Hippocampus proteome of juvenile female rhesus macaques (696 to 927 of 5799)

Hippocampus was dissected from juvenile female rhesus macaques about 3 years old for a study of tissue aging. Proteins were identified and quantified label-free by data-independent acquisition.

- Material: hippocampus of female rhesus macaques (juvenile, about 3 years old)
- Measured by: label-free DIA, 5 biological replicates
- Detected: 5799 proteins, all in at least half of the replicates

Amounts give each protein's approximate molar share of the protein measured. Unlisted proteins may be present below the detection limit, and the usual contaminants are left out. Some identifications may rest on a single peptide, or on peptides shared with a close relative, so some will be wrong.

Growth factor receptor-bound protein 2 (GRB2): 0.014%; F7HAK4: 0.014%; Heterogeneous nuclear ribonucleoprotein D-like (HNRNPDL): 0.014%; Ly-6/neurotoxin-like protein 1 (LYNX1): 0.014%; A0A1D5R7T7: 0.014%; Fumarate hydratase, mitochondrial (FH): 0.014%; Fumarylacetoacetate hydrolase domain containing 2A (FAHD2A): 0.014%; Calcyclin-binding protein (CACYBP): 0.014%; A0A1D5QC08: 0.014%; Dynamin-like GTPase OPA1, mitochondrial (OPA1): 0.014%.
Spectrin beta chain (SPTBN2): 0.014%; Kinesin-like protein (KIF2A): 0.014%; Hydroxyacyl-coenzyme A dehydrogenase, mitochondrial (HADH): 0.014%; Tumor protein D52 (TPD52): 0.014%; NAD(P)H-hydrate epimerase (APOA1BP): 0.014%; Protein phosphatase 1E (PPM1E): 0.014%; Cytosol aminopeptidase (LAP3): 0.014%; A0A1D5QPV3: 0.013%; Nitric oxide synthase (NOS1): 0.013%; Histone H2A (H2AC21): 0.013%.
Pterin-4-alpha-carbinolamine dehydratase (PCBD1): 0.013%; Mitochondrial import inner membrane translocase subunit (TIMM9): 0.013%; F6SI61: 0.013%; Catechol O-methyltransferase (COMT): 0.013%; small monomeric GTPase (RALA): 0.013%; F7BSH9: 0.013%; A0A1D5R8D1: 0.013%; A0A1D5Q3S8: 0.013%; Peptidyl-prolyl cis-trans isomerase (PPIB): 0.013%; Alpha-1-syntrophin (SNTA1): 0.013%.
Abl interactor 1 (ABI1): 0.013%; Platelet-activating factor acetylhydrolase IB subunit alpha (PAFAH1B1): 0.013%; Proteasome subunit alpha type (PSMA4): 0.013%; 5'-3' exonuclease PLD3 (PLD3): 0.013%; Auxilin (DNAJC6): 0.013%; Cofilin-2 (CFL2): 0.013%; A0A1D5R054: 0.013%; Histone H2A (H2AZ1): 0.013%; SH3-containing GRB2-like protein 3-interacting protein 1 (SGIP1): 0.013%; Isocitrate dehydrogenase [NAD] subunit, mitochondrial (IDH3B): 0.013%.
Phospholipid phosphatase 3 (PLPP3): 0.013%; UMP-CMP kinase (CMPK1): 0.013%; A0A1D5QMU7: 0.013%; DnaJ homolog subfamily C member 5 (DNAJC5): 0.013%; A0A1D5R071: 0.013%; ADP-ribosyl cyclase/cyclic ADP-ribose hydrolase 1 (CD38): 0.013%; Leucine-rich PPR motif-containing protein, mitochondrial (LRPPRC): 0.013%; Eukaryotic translation initiation factor 5A (EIF5A): 0.013%; Cytochrome c oxidase subunit (EGK_04259): 0.013%; Guided entry of tail-anchored proteins factor 3, ATPase (GET3): 0.013%.
Guanine nucleotide-binding protein-like 1 (GNL1): 0.013%; Small ribosomal subunit protein uS15 (RPS13): 0.013%; Calcium-transporting ATPase (ATP2B3): 0.012%; Rabphilin-3A (RPH3A): 0.012%; F7C7H6: 0.012%; Adipocyte plasma membrane-associated protein (APMAP): 0.012%; A0A1D5Q2C4: 0.012%; Brain mitochondrial carrier protein 1 isoform UCP5L (SLC25A14): 0.012%; Alpha-aminoadipic semialdehyde dehydrogenase (ALDH7A1): 0.012%; Glycerol-3-phosphate dehydrogenase [NAD(+)] (G7N6Y5): 0.012%.
Synaptic vesicle membrane protein VAT-1-like protein-like protein (EGK_13027): 0.012%; Dmx like 2 (DMXL2): 0.012%; F6ZLR4: 0.012%; A0A1D5Q3P3: 0.012%; EH domain-containing protein 1 (EHD1): 0.012%; 1,5-anhydro-D-fructose reductase (AKR1E2): 0.012%; F7EU16: 0.012%; Alpha-aminoadipic semialdehyde dehydrogenase (EGK_06591): 0.012%; Dynactin subunit 1 (DCTN1): 0.012%; Coronin (CORO1C): 0.012%.
non-specific serine/threonine protein kinase (H9G226): 0.012%; Small ribosomal subunit protein uS13 (EGK_14778): 0.012%; A0A1D5R3A7: 0.012%; A0A1D5Q182: 0.012%; Solute carrier family 25 member 47 (WARS1): 0.012%; PHD finger protein 24 (KIAA1045): 0.012%; 26S proteasome regulatory subunit 7 (PSMC2): 0.012%; Rap1 GTPase-GDP dissociation stimulator 1 isoform 5 (RAP1GDS1): 0.012%; ADP-ribosylation factor-like protein 8A (ARL8A): 0.012%; Tropomodulin 2 (TMOD2): 0.012%.
A0A1D5QFL9: 0.012%; A0A1D5R084: 0.012%; Cytochrome c oxidase subunit 7C, mitochondrial (COX7C): 0.012%; Acylglycerol kinase, mitochondrial (AGK): 0.012%; Phenylalanine--tRNA ligase beta subunit (FARSB): 0.012%; A0A1D5QEL7: 0.012%; Oxidation resistance protein 1 (OXR1): 0.012%; A0A1D5QL29: 0.012%; Very-long-chain (3R)-3-hydroxyacyl-CoA dehydratase (HACD3): 0.012%; MacroH2A.1 histone (MACROH2A1): 0.012%.
G7MTQ3: 0.011%; A0A1D5QLC1: 0.011%; Protein BRICK1 (BRK1): 0.011%; PH and SEC7 domain-containing protein 3 isoform b (PSD3): 0.011%; Transmembrane protein 65 (TMEM65): 0.011%; Solute carrier family 2, facilitated glucose transporter member 3 (SLC2A3): 0.011%; Glutathione reductase (EGK_18824): 0.011%; Glutamate receptor (GRIA2): 0.011%; A0A1D5RBX9: 0.011%; Serine/threonine-protein phosphatase (PPP1CB): 0.011%.
A0A1D5QWN7: 0.011%; Prolyl endopeptidase (PREP): 0.011%; F7F1P8: 0.011%; Alanine--tRNA ligase (AARS): 0.011%; Catenin beta-1 (CTNNB1): 0.011%; Ubiquitin-fold modifier 1 (UFM1): 0.011%; 60S acidic ribosomal protein P0 (GCN1): 0.011%; A0A1D5Q909: 0.011%; Disks large homolog 4 (DLG4): 0.011%; COP9 signalosome complex subunit 4 (COPS4): 0.011%.
Nuclear autoantigenic sperm protein (NASP): 0.011%; Proteasome subunit alpha type (PSMA1): 0.011%; Glutathione peroxidase (GPX4): 0.011%; F7G7E5: 0.011%; Mitochondrial amidoxime reducing component 2 (MARC2): 0.011%; A0A1D5QMI0: 0.011%; Carboxypeptidase E (CPE): 0.011%; MAP6 domain containing 1 (MAP6D1): 0.011%; Proteasome subunit alpha type (PSMA5): 0.011%; Dual specificity protein phosphatase (DUSP3): 0.011%.
Microtubule associated protein 1 light chain 3 alpha (MAP1LC3A): 0.011%; small monomeric GTPase (RAB10): 0.011%; Interleukin enhancer-binding factor 2 (ILF2): 0.011%; Nucleolin (EGK_04889): 0.011%; A0A1D5RBF7: 0.011%; Protein kinase C (PRKCA): 0.011%; Cytochrome b5 type B (CYB5B): 0.011%; 5'-nucleotidase domain containing 3 (NT5DC3): 0.011%; Guanine nucleotide-binding protein subunit gamma (GNG3): 0.011%; Annexin (ANXA7): 0.011%.
Myosin-11 (MYH11): 0.011%; ATP-dependent RNA helicase (DDX1): 0.011%; mitogen-activated protein kinase kinase kinase (MAP3K3): 0.011%; F7FGC5: 0.011%; Septin 9 (SEPTIN9): 0.011%; Adapter molecule crk isoform b (CRK): 0.011%; Acyl-coenzyme A thioesterase 13 (ACOT13): 0.011%; F7G304: 0.011%; Programmed cell death 6-interacting protein (PDCD6IP): 0.011%; Heat shock protein HSP 90-alpha isoform 2 (HSP90AA1): 0.011%.
F7HS46: 0.011%; Electrogenic aspartate/glutamate antiporter SLC25A13, mitochondrial (SLC25A13): 0.011%; Ubiquitin-like protein NEDD8 (TINF2): 0.011%; RNA helicase (EGK_14701): 0.011%; A0A1D5RKZ4: 0.01%; Small VCP interacting protein (SVIP): 0.01%; Neurotrimin (NTM): 0.01%; F6T0Z6: 0.01%; Guanine nucleotide-binding protein G(z) subunit alpha (GNAZ): 0.01%; Glycerol-3-phosphate dehydrogenase [NAD(+)] (GPD1L): 0.01%.
Ornithine aminotransferase (OAT): 0.01%; A0A1D5QWD2: 0.01%; Succinate dehydrogenase [ubiquinone] iron-sulfur subunit, mitochondrial (SDHB): 0.01%; Translationally-controlled tumor protein (TPT1): 0.01%; Endothelin B receptor-like protein 2 (GPR37L1): 0.01%; Programmed cell death protein 5 (PDCD5): 0.01%; H9H2N4: 0.01%; A0A1D5RBE4: 0.01%; Protein disulfide-isomerase (P4HB): 0.01%; Glutamate receptor (GRIN1): 0.01%.
Secretory carrier-associated membrane protein (SCAMP1): 0.01%; Vacuolar ATPase assembly integral membrane protein VMA21 (VMA21): 0.01%; Dynein light intermediate chain (EGK_12173): 0.01%; Protein SGT1 homolog (SUGT1): 0.0099%; WD repeat-containing protein 7 (WDR7): 0.0099%; Glutathione S-transferase omega (GSTO1): 0.0099%; Stress-activated protein kinase JNK (MAPK10): 0.0098%; Heterogeneous nuclear ribonucleoprotein A1 isoform b (HNRNPA1): 0.0098%; Probable proton-coupled zinc antiporter SLC30A3 (EGK_05158): 0.0098%; Protein lin-7 homolog (LIN7A): 0.0098%.
A0A1D5QLP8: 0.0098%; UV excision repair protein RAD23 (RAD23B): 0.0098%; I2CTI4: 0.0098%; A0A1D5QMG1: 0.0098%; Voltage-dependent calcium channel subunit alpha-2/delta-1 (CACNA2D1): 0.0097%; Lysosome-associated membrane glycoprotein 2 (EGK_20887): 0.0097%; Voltage-gated potassium channel subunit beta-2 (KCNAB2): 0.0097%; F6PUT7: 0.0097%; small monomeric GTPase (SAR1B): 0.0096%; A0A1D5QN55: 0.0096%.
small monomeric GTPase (RALB): 0.0095%; Unconventional myosin-Va (MYO5A): 0.0095%; diphosphoinositol-polyphosphate diphosphatase (NUDT3): 0.0095%; Inorganic pyrophosphatase (PPA2): 0.0095%; A0A1D5R7W5: 0.0095%; Nucleosome assembly protein 1 like 4 (NAP1L4): 0.0095%; 26S proteasome regulatory subunit 8 (PSMC5): 0.0094%; Glycine--tRNA ligase (GARS1): 0.0094%; F7HMJ1: 0.0094%; A0A1D5RAM0: 0.0094%.
Glycerophosphocholine cholinephosphodiesterase ENPP6 (ENPP6): 0.0094%; Dynein light intermediate chain (DYNC1LI2): 0.0094%; Calx-beta domain-containing protein (EGK_10814): 0.0093%; F6VRH8: 0.0093%; A0A1D5QYM6: 0.0093%; Serotransferrin (TF): 0.0093%; Choline transporter-like protein (SLC44A2): 0.0093%; Ras-related protein Rab-13 (RAB13): 0.0092%; Annexin (ANXA11): 0.0092%; NADH-cytochrome b5 reductase (EGK_03116): 0.0092%.
Protein-tyrosine kinase 2-beta (PTK2B): 0.0092%; Cysteine-rich protein 2 (CRIP2): 0.0092%; H9FRU4: 0.0092%; Dolichyl-diphosphooligosaccharide--protein glycosyltransferase subunit 1 (RPN1): 0.0091%; I2CYY2: 0.0091%; Mitochondrial import receptor subunit TOM20 homolog (TOMM20): 0.0091%; Aspartate--tRNA ligase, cytoplasmic (DARS1): 0.0091%; A0A1D5R6T2: 0.0091%; Amine oxidase (MAOA): 0.0091%; ADP-ribosylation factor (ARF5): 0.0091%.
A0A1D5R5M1: 0.0091%; peptidylprolyl isomerase (FKBP2): 0.009%; F-box protein 2 (FBXO2): 0.009%; FAU ubiquitin like and ribosomal protein S30 fusion (FAU): 0.009%; F6RXP9: 0.009%; Mitochondrial Rho GTPase (RHOT1): 0.0089%; small monomeric GTPase (RAP1B): 0.0089%; H9EMG6: 0.0089%; Mitochondrial import inner membrane translocase subunit (TIMM13): 0.0089%; Alpha-endosulfine (ENSA): 0.0089%.
Protein phosphatase 1 regulatory subunit 7 (EGK_04990): 0.0089%; Membrane-associated progesterone receptor component 2 (PGRMC2): 0.0089%; S-adenosylmethionine synthase (MAT2A): 0.0089%; 2-oxoglutarate dehydrogenase-like, mitochondrial (OGDHL): 0.0088%; Malignant T-cell-amplified sequence (MCTS1): 0.0088%; Anion exchange protein (SLC4A10): 0.0088%; A0A1D5Q5N4: 0.0088%; Toll-interacting protein (TOLLIP): 0.0087%; ATP-dependent RNA helicase A (DHX9): 0.0087%; A0A1D5Q209: 0.0087%.
Guanylate kinase (GUK1): 0.0087%; AP-3 complex subunit beta (AP3B2): 0.0087%.